== Wild-type CBL proximity interactome in EGF-stimulated human cells, mapped by BioID ==

EGF activates the EGF receptor, which recruits the ubiquitin ligase CBL through its tyrosine kinase-binding domain. CBL then ubiquitinates the receptor, driving its internalisation and degradation. In this experiment, cells expressing wild-type CBL fused to a promiscuous biotin ligase were stimulated with EGF, and biotinylated neighbours were isolated on streptavidin. These were compared with EGF-stimulated cells expressing a FLAG-tagged biotin ligase control.

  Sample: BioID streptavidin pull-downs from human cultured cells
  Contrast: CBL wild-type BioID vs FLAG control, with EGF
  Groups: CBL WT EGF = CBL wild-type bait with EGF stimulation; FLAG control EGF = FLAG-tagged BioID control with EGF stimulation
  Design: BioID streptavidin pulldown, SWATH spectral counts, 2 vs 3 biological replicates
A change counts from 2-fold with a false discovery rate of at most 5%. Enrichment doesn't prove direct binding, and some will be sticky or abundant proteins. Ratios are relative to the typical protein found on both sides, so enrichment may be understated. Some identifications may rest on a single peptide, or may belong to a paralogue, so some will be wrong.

Of 1959 proteins compared, 2 were enriched.

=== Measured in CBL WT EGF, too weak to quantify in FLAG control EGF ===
  CBL	2/2 replicates
  CD2AP	2/2 replicates

Enriched proteins include the CBL bait and CD2AP, an SH3 adaptor that binds CBL and helps link activated receptors to the endocytic machinery.